## Mus musculus Map6 – Microtubule-associated protein 6

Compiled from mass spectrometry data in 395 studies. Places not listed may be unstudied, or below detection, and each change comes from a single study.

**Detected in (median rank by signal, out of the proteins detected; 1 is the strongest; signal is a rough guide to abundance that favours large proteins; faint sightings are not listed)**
prefrontal cortex — no. 54 of 5600 (4 studies, 47 to 65)
ventral tegmental area — no. 43 of 3200 (1 study)
thalamus — no. 86 of 5200 (2 studies, 39 to 130)
midbrain — no. 86 of 5100 (1 study)
cerebral cortex — no. 98 of 4400 (16 studies, middle half 73 to 240)
striatum — no. 130 of 4700 (11 studies, middle half 89 to 170)
corpus callosum — no. 140 of 5100 (2 studies)
brain — no. 140 of 4400 (47 studies, middle half 82 to 220)
cultured hippocampal neurons — no. 140 of 4400 (1 study)
cortex — no. 110 of 2500 (5 studies, 26 to 210)
hypothalamus — no. 140 of 3900 (9 studies, middle half 91 to 230)
forebrain — no. 160 of 4700 (2 studies, 93 to 230)
motor cortex — no. 110 of 2100 (1 study)
medial prefrontal cortex — no. 130 of 2400 (1 study)
hippocampus — no. 170 of 4100 (49 studies, middle half 120 to 270)
spinal cord — no. 170 of 3300 (6 studies, 130 to 260)
medial forebrain bundle — no. 110 of 1500 (1 study)
mixed forebrain culture — no. 180 of 3300 (1 study)
nucleus accumbens — no. 140 of 1700 (4 studies, 70 to 250)
frontal cortex — no. 220 of 4200 (3 studies, 120 to 240)
brainstem — no. 260 of 5000 (2 studies, 250 to 260)
ventral mesencephalon — no. 140 of 1500 (1 study)
primary neurons — no. 270 of 5000 (2 studies, 200 to 340)
olfactory bulb — no. 230 of 3600 (3 studies, 200 to 2200)
caudate putamen — no. 150 of 1500 (1 study)
cerebellum — no. 250 of 3400 (13 studies, middle half 120 to 420)
dentate gyrus — no. 270 of 3800 (2 studies, 250 to 280)
sciatic nerve — no. 320 of 5500 (6 studies, 240 to 900)
retina — no. 270 of 3100 (15 studies, middle half 150 to 430)
cortical neurons — no. 350 of 4900 (9 studies, middle half 300 to 760)
neural retina — no. 410 of 6200 (2 studies, 160 to 670)
hippocampal neurons — no. 450 of 7300 (2 studies, 260 to 650)
suprachiasmatic nucleus — no. 210 of 1500 (1 study)
hippocampal graft (Homo sapiens with Mus musculus) — no. 640 of 7600 (1 study)
Purkinje cells — no. 380 of 2600 (1 study)
forebrain excitatory neurons — no. 550 of 4700 (1 study)
circle of Willis — no. 520 of 4000 (1 study)
cortical neurons (Mus musculus with West Nile virus) — no. 600 of 4800 (1 study)
cortico-hippocampal neurons — no. 540 of 3800 (1 study)
dorsal root ganglion — no. 770 of 7900 (3 studies, 160 to 960)
hippocampal CA pyramidal cell layer — no. 560 of 3800 (1 study)
peripheral nerve — no. 500 of 2900 (1 study)
GT1-7 cells — no. 670 of 4200 (1 study)
dentate gyrus granule cell layer — no. 690 of 3700 (1 study)
cone photoreceptors — no. 420 of 1100 (1 study)
embryo head — no. 1200 of 7400 (1 study)
hippocampal slice culture — no. 580 of 1800 (1 study)
E0771 cells — no. 1100 of 6000 (1 study)
cortical GFP-negative cells — no. 940 of 3900 (2 studies, 560 to 1300)
NIH-3T3 cells — no. 1100 of 4900 (7 studies, 570 to 2400)
MEF cells — no. 1100 of 5100 (1 study)
podocytes — no. 1400 of 7400 (1 study)
tenocytes — no. 1500 of 6200 (1 study)
intestine — no. 1800 of 7800 (2 studies, 1300 to 2300)
rectus femoris muscle — no. 1100 of 2700 (1 study)
Neuro-2a cells — no. 1800 of 6900 (3 studies, 1600 to 2800)
embryonic fibroblasts — no. 1700 of 6400 (20 studies, middle half 1100 to 2100)
lung tumor — no. 1500 of 4400 (1 study)
NCU10K cells — no. 1300 of 3600 (1 study)
aorta — no. 1500 of 4400 (3 studies, 1100 to 2200)
MH22a cells — no. 1800 of 6300 (1 study)
colon — no. 1800 of 6100 (6 studies, 1200 to 4800)
B16-F10 cells — no. 2000 of 7400 (1 study)
iKras PDAC cells — no. 1700 of 5100 (1 study)
calvarial osteoblasts — no. 1700 of 4800 (1 study)
inhibitory forebrain neurons — no. 1500 of 3800 (1 study)
forearm bone — no. 2000 of 6400 (1 study)
primary myoblasts — no. 2000 of 6000 (1 study)
pancreatic cancer cells — no. 2300 of 7100 (1 study)
induced regulatory T cells — no. 1800 of 3800 (1 study)
lens — no. 1600 of 3100 (2 studies, 1200 to 2000)
cerebral microvessels — no. 1400 of 2300 (1 study)
pericytes — no. 2100 of 5000 (1 study)
ML-1 cells — no. 2500 of 7000 (1 study)
lung — no. 2400 of 6300 (13 studies, middle half 1900 to 2800)
brain endothelial cells — no. 2600 of 7200 (1 study)
embryonic cerebral cortex — no. 2400 of 6200 (2 studies, 2000 to 2900)
4-cell embryo — no. 1400 of 2000 (1 study)
CLU177 cells — no. 2000 of 4100 (1 study)
astrocytes — no. 2600 of 6800 (2 studies, 2200 to 3000)
Hoxb8-derived neutrophils — no. 2000 of 3900 (1 study)
heart — no. 2200 of 4800 (4 studies, 1000 to 3300)
skin fibroblasts — no. 2400 of 5400 (1 study)
subcutaneous adipose tissue — no. 2600 of 6200 (2 studies, 2000 to 3200)
neuroblastoma tumor — no. 3000 of 8200 (2 studies, 2100 to 3900)
stomach — no. 3000 of 7700 (3 studies, 2200 to 4200)
large intestine — no. 2900 of 7300 (1 study)
spinal cord neural stem cells — no. 2500 of 5400 (1 study)
RAW264.7 cells — no. 1800 of 2800 (1 study)
CD8+ T cells — no. 2800 of 6700 (3 studies, 2200 to 4500)
pelvis — no. 2800 of 6100 (1 study)
paw skin — no. 2900 of 6900 (2 studies, 2200 to 3700)
thoracic aorta — no. 3100 of 7900 (1 study)
cecum — no. 2300 of 4200 (1 study)
small cell lung cancer cells — no. 2800 of 5700 (1 study)
C2C12 cells — no. 3200 of 7200 (1 study)
AML12 cells — no. 2800 of 5600 (2 studies, 1400 to 4300)
nucleus pulposus — no. 2500 of 4300 (1 study)
visceral adipose tissue — no. 3100 of 6300 (2 studies, 2500 to 3600)
brown adipose tissue — no. 3000 of 6000 (5 studies, 2800 to 3700)
mIMCD3 cells — no. 2900 of 5500 (1 study)
muscle — no. 2400 of 3500 (1 study)
kidney glomerulus — no. 3800 of 8800 (1 study)
CD4+ T cells — no. 3400 of 6900 (2 studies, 3400 to 3500)
skeletal muscle — no. 3600 of 7500 (2 studies, 2400 to 4800)
lung fibroblasts — no. 3600 of 7100 (1 study)
subcutaneous white adipose tissue — no. 3600 of 6900 (2 studies, 2500 to 4600)
C2C12 myotubes — no. 3200 of 5400 (2 studies, 2100 to 4400)
Hoxb8 progenitor cells — no. 3100 of 4800 (1 study)
adipose tissue — no. 3600 of 6500 (1 study)
NSC-34 cells — no. 3600 of 6300 (1 study)
small intestine — no. 3300 of 5200 (1 study)
Th17 cells — no. 3600 of 6000 (1 study)
pancreatic islets — no. 3900 of 7200 (4 studies, 3000 to 4800)
cytotoxic T cells — no. 3800 of 6800 (3 studies, 3600 to 4100)
posterior presomitic mesoderm — no. 4000 of 7400 (1 study)
B16 cells — no. 3600 of 5600 (1 study)
soleus muscle — no. 3400 of 5000 (3 studies, 2800 to 3600)
immortalized bone marrow-derived macrophages — no. 3900 of 6300 (1 study)
Th2 cells — no. 4100 of 7100 (1 study)
IMG microglial cells — no. 4300 of 7700 (2 studies, 4200 to 4500)
fibroblasts — no. 4400 of 7900 (1 study)
microglia — no. 4000 of 6100 (4 studies, 2400 to 4300)
embryonic stem cells — no. 4200 of 6800 (5 studies, 3000 to 4600)
cancer-associated fibroblasts — no. 3800 of 5500 (1 study)
embryo — no. 3900 of 5700 (1 study)
anterior presomitic mesoderm — no. 4700 of 7500 (1 study)
T cells — no. 4900 of 7400 (1 study)
glomeruli — no. 5700 of 9700 (1 study)
somites — no. 5000 of 7500 (1 study)
gonadal white adipocytes — no. 5100 of 7600 (1 study)

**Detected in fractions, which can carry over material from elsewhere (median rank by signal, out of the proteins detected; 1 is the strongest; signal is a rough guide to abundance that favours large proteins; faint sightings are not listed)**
cerebral cortex, synaptoneurosomes — no. 50 of 5500 (2 studies, 40 to 60)
brain, synaptoneurosomes — no. 53 of 4300 (1 study)
hippocampus, autophagic vesicles — no. 42 of 1800 (1 study)
striatum, crude synaptosomes — no. 30 of 830 (1 study)
brain, synaptic vesicles — no. 69 of 3100 (1 study)
cerebral cortex, synaptic fraction — no. 59 of 1700 (1 study)
hippocampus, FACS-sorted mossy fiber synaptosomes — no. 76 of 2400 (1 study)
cerebral cortex, synaptosomes — no. 140 of 6400 (2 studies, 120 to 170)
forebrain, integral membranes — no. 78 of 1900 (1 study)
striatum, synaptosomes — no. 120 of 4300 (2 studies, 46 to 200)
spinal cord, insoluble fraction — no. 120 of 3800 (1 study)
brain, membranes — no. 120 of 3700 (4 studies, 53 to 190)
cerebral cortex, cytosol — no. 190 of 8200 (1 study)
hippocampus, synaptic membranes — no. 130 of 2900 (1 study)
hippocampus, synaptosomes — no. 150 of 3900 (6 studies, 83 to 320)
brain, synaptosomes — no. 120 of 1800 (1 study)
hippocampus, P2 membrane fraction — no. 150 of 2900 (1 study)
striatum synaptosomes, synaptosomes — no. 160 of 2500 (1 study)
cortical neurons, membranes — no. 150 of 2100 (1 study)
brain, mitochondria — no. 170 of 2700 (2 studies)
hippocampus, cytosol — no. 300 of 7800 (1 study)
synaptosomes — no. 160 of 2300 (2 studies, 130 to 190)
inferior colliculus, synaptosome-enriched P2 fraction — no. 240 of 4700 (1 study)
prefrontal cortex, synaptic membranes — no. 200 of 3100 (1 study)
brain, peptide fraction (molecular weight cut-off filtrate) — no. 100 of 630 (1 study)
cerebral cortex, synaptic membranes — no. 160 of 1100 (1 study)
hippocampus, soluble fraction — no. 180 of 1500 (1 study)
cortical neuron neurites, neurites — no. 340 of 4500 (1 study)
striatum, synaptic membranes — no. 270 of 2700 (2 studies, 200 to 340)
brain, ribosomes — no. 100 of 340 (1 study)
cerebellum, synaptic membranes — no. 300 of 3000 (1 study)
mesothelial cells, cytosol — no. 380 of 4200 (1 study)
hippocampus, plaque penumbra 2 — no. 130 of 440 (1 study)
forebrain excitatory neurons, nucleus — no. 280 of 2100 (1 study)
brain, myelin — no. 220 of 1300 (2 studies, 100 to 350)
brain, extracellular vesicles — no. 290 of 2100 (1 study)
brain and spinal cord, myelin — no. 510 of 4400 (1 study)
cortical neuron soma, soma — no. 660 of 5800 (1 study)
brain, nucleus — no. 350 of 1600 (2 studies, 12 to 700)
mesothelial cells, membranes — no. 710 of 6000 (1 study)
brain, pericentric heterochromatin — no. 520 of 2800 (1 study)
frontal cortex, synaptosomes — no. 590 of 3000 (1 study)
retina, membranes — no. 830 of 4200 (1 study)
retina outer nuclear layer, outer nuclear layer — no. 770 of 3200 (1 study)
C2C12 cells, nucleus — no. 1100 of 5800 (1 study)

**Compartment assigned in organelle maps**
actin-binding proteins — cortical neurons

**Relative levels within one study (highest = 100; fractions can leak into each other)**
telencephalon 100, cerebellum 74, skeletal muscle 31, lung 26, down to liver 19
brain 100, liver 9, kidney 9
brain 100, liver 14, kidney 11
brain 100, large intestine 4, small intestine 3, stomach 2, down to gonadal adipose tissue 1
sciatic nerve 100, dorsal spinal cord 99, dorsal root ganglion 20, paw skin 3
striatum 100, septum 98, tectum 94, frontal cortex 88, down to cerebellum 45

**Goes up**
aged vs postnatal day 25, in brain of mice: 1.7× (n=3)
4 weeks vs 1 week of age, in brain of C57BL/6J mice: 2.9× (n=9)
Elp3 knockout vs control, both DMSO, in mouse EPP2 pancreatic cancer cells with doxycycline-induced Cas9: 1.6× (n=5)
Ctu1 knockout vs control, both with 50 nM rapamycin, in mouse EPP2 pancreatic cancer cells with doxycycline-induced Cas9: 1.8× (n=5)
Elp3 knockout vs control, both with 50 nM rapamycin, in mouse EPP2 pancreatic cancer cells with doxycycline-induced Cas9: 1.7× (n=5)
50 nM rapamycin (40 h) vs DMSO in Ctu1 knockout cells, in mouse EPP2 pancreatic cancer cells with doxycycline-induced Cas9: 1.6× (n=5)
day 4 neutrophils vs day 0 progenitors, control cells, in neutrophils differentiated from mouse Hoxb8 cells for 4 days vs mouse Hoxb8 cell-derived progenitors, before differentiation: 2.3× (n=3)
LPS (24 h) vs untreated, in wild type cells, in immortalized adult-derived mouse microglial (IMG) cells: 1.8× (n=3)
LPS (24 h) vs untreated, in Kdm5b knockout cells, in immortalized adult-derived mouse microglial (IMG) cells: 1.6× (n=3)
high-fat diet-induced obesity vs chow-fed control, in inguinal white adipose tissue of adult male C57BL/6J mice: 1.8× (n=5)
E15.5 vs E14, in neocortex lysate of CD-1 mice: 5.6× (n=3)
P0 vs E17, in neocortex lysate of CD-1 mice: 2.4× (n=3)
14-week-old vs 4-week-old females, in sciatic nerve of C57BL/6J mice: 1.5× (n=3)
smooth muscle-specific LRP1 knockout vs wild type, in superior mesenteric artery of 14-week-old mice: 4.5× (n=4)

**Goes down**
methyl beta-cyclodextrin (6 h) vs vehicle, in membrane fraction of bone marrow cells from INR leukemic mice cultured ex vivo: 1.6× (n=3)
FOXK1 overexpression vs empty vector, non-stimulated, in primary CD4+ T cells from mice transduced with a Foxk1 vector vs primary CD4+ T cells from mice transduced with an empty vector: 1.7× (n=4)
CD3/CD28 activation for 24 h vs non-stimulated, empty vector, in primary CD4+ T cells from mice transduced with an empty vector: 2.4× (n=4)
CD3/CD28 activation for 48 h vs non-stimulated, empty vector, in primary CD4+ T cells from mice transduced with an empty vector: 2.2× (n=4)
SGC-0946 vs DMSO, in mouse CD8 T cells activated and expanded in culture for 8 days: 1.7× (n=4)
Beng50 vs untreated, wild-type cells, in cultured mouse cells with wild-type ZNG1: 1.7× (n=4)
Hpb infection (day 14) vs naive, in mast cell ST2 cKO mice, in duodenum of adult MCPT5Cre x ST2f/f mast cell ST2 conditional knockout mice: 2× (n=4)
CYLD-deficient vs wild-type, day 3 of reprogramming, in mouse embryonic fibroblasts and early iPSC colonies during reprogramming with Yamanaka factors: 2× (n=3)
CYLD-deficient vs wild-type, day 4 of reprogramming, in mouse embryonic fibroblasts and early iPSC colonies during reprogramming with Yamanaka factors: 2.6× (n=3)
XO vs XX wild type, in female 1.8 XX mouse embryonic stem cells: 1.5× (n=6)
cyclopiazonic acid (36 h) vs untreated, in cranial motor neurons induced from mouse embryonic stem cells: 1.7× (n=2)
72 h vs 0 h, in mouse embryonic stem cell-derived gastruloids: quantified only in 0 h (n=3)
96 h vs 0 h, in mouse embryonic stem cell-derived gastruloids: quantified only in 0 h (n=3)
120 h vs 0 h, in mouse embryonic stem cell-derived gastruloids: quantified only in 0 h (n=3)
K6W-Ub transgenic vs wild type, at postnatal day 1, in whole lenses of postnatal day 1 C57BL/6J mice: 1.4× (n=3)
osmotic stress (sucrose 450 mosm/L, 24 h) vs control medium, both mock transfected, in mouse embryonic fibroblast (MEF) cells: 1.6× (n=5)
osmotic stress (sucrose 450 mosm/L, 24 h) vs control medium, both Bpgm knockdown, in mouse embryonic fibroblast (MEF) cells: 1.7× (n=5)
hypoxia vs normoxia, wild type, in murine T cells: 1.5× (n=4)

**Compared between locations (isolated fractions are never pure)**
MDVs vs parental mitochondria, PINK1 wild-type, in Mus musculus brain: 5.7× lower (n=3)
MDVs vs parental mitochondria, PINK1 knockout, in Mus musculus brain: 8.2× lower (n=3)
brain capillary fraction vs whole brain lysate, in Mus musculus: 3.4× lower (n=4)
isolated brain endothelial cells vs full brain tissue, in Mus musculus: 97× lower (n=4)
cerebellum vs hippocampus, males, in Mus musculus synaptic membranes: 1.8× lower (n=4)
cerebellum vs frontal cortex, in Mus musculus: 2× lower (n=8)
dorsal spinal cord vs dorsal root ganglia, in Mus musculus: 4.8× higher (n=6)
kidney vs brain, in Mus musculus: 11× lower (n=2)
kidney vs brain, in Mus musculus: 9.7× lower (n=2)
liver vs brain, in Mus musculus: 11× lower (n=2)
liver vs brain, in Mus musculus: 7.4× lower (n=2)
lung vs liver, ZT7, in Mus musculus nuclear extract: quantified only in Lung ZT7 (n=3)
lung vs liver, ZT10, in Mus musculus nuclear extract: quantified only in Lung ZT10 (n=3)
outer nuclear layer vs photoreceptor segments, in control mice, in Mus musculus: 4.6× higher (n=6)
telencephalon vs cerebellum, in Mus musculus: 1.3× higher (n=4)

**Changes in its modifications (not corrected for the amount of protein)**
S386 phosphorylation (Q7TSJ2): day 3 vs day 1 after plating, wild-type Erk1, in mouse NIH3T3 cell clones stably expressing human Erk1: 4.6× lower (n=3)
S386 phosphorylation (Q7TSJ2): day 3 vs day 1 after plating, Erk1 R84H, in mouse NIH3T3 cell clones stably expressing human Erk1: 4× lower (n=3)
S632 phosphorylation (Q7TSJ2): chronic insulin vs untreated, both insulin-stimulated, in mouse 3T3-L1 adipocytes differentiated in culture: 1.9× higher (n=4)
S632 phosphorylation (Q7TSJ2): TNF vs untreated, both insulin-stimulated, in mouse 3T3-L1 adipocytes differentiated in culture: 2.2× higher (n=4)
S632 phosphorylation (Q7TSJ2): TNF vs untreated, both unstimulated, in mouse 3T3-L1 adipocytes differentiated in culture: 2.4× higher (n=4)
S632 phosphorylation (Q7TSJ2): Fgfr2 lacking exon 18 fused to Bicc1 vs full-length Fgfr2 fused to Bicc1, in mouse NMuMG mammary epithelial cells stably expressing the indicated construct: 2.6× higher (n=3)
S687 phosphorylation (Q7TSJ2): P301S (PS19) tauopathy model vs wild type, in brain (anterior left hemisphere) of mice: 2.1× higher (n=4)
S905 phosphorylation (Q7TSJ2): chronic insulin vs untreated, both insulin-stimulated, in mouse 3T3-L1 adipocytes differentiated in culture: 2.1× higher (n=4)
S905 phosphorylation (Q7TSJ2): TNF vs untreated, both insulin-stimulated, in mouse 3T3-L1 adipocytes differentiated in culture: 1.5× higher (n=4)